## Gallus gallus GNPTG, PRKCSH_1 domain-containing protein

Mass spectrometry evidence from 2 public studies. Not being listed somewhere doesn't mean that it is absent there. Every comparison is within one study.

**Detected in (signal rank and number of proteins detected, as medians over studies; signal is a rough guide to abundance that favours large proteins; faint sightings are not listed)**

* blood plasma | rank 330 of 660 (1 study)

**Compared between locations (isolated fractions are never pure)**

* Gallus gallus embryo cells | migrasomes (collagen) vs cell body | 3.4× higher (n=3)
* Gallus gallus embryo cells | migrasomes (trypsin) vs cell body | 2.9× higher (n=2)